**Bile acids in serum of postmenopausal women before and after a flaxseed diet**

Serum was collected from postmenopausal women before and after six weeks of eating flaxseed, and bile acids were measured with a targeted mass spectrometry panel. Primary bile acids (cholic and chenodeoxycholic acid) are made in the liver and conjugated to glycine or taurine. Gut bacteria deconjugate them and convert them into secondary bile acids such as deoxycholic and lithocholic acid, which are reabsorbed into the blood.

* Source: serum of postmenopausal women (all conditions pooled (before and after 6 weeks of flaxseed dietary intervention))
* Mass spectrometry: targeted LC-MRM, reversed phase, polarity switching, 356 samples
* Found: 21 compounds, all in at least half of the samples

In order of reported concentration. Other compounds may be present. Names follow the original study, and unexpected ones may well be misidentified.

| compound | seen in |
| --- | --- |
| Deoxycholic acid | 356/356 |
| Glycochenodeoxycholic acid | 356/356 |
| Glycodeoxycholic acid | 356/356 |
| Chenodeoxycholic acid | 356/356 |
| Glycocholic acid | 356/356 |
| Taurochenodeoxycholic acid | 356/356 |
| Cholic acid | 356/356 |
| Glycoursodeoxycholic acid | 356/356 |
| Taurodeoxycholic acid | 356/356 |
| Ursodeoxycholic acid | 356/356 |
| Taurocholic acid | 356/356 |
| Glycolithocholic acid | 356/356 |
| Lithocholic acid | 356/356 |
| Taurolithocholic acid | 356/356 |
| Glycohyodeoxycholic acid | 356/356 |
| Tauroursodeoxycholic acid | 356/356 |
| omega-Muricholic acid | 356/356 |
| Tauro-omega-muricholic acid | 356/356 |
| alpha-Muricholic acid | 356/356 |
| beta-Muricholic acid | 356/356 |
| Tauro-alpha-muricholic acid | 345/356 |

Each woman contributed a sample before and after the diet, so the replicates come from about half as many individuals. Glycine conjugates far outweigh taurine conjugates, as is usual in human serum. The secondary bile acid deoxycholic acid and its glycine conjugate rank near the top alongside glycochenodeoxycholic acid. Muricholic acids, which are major bile acids in rodents, appear only at trace levels.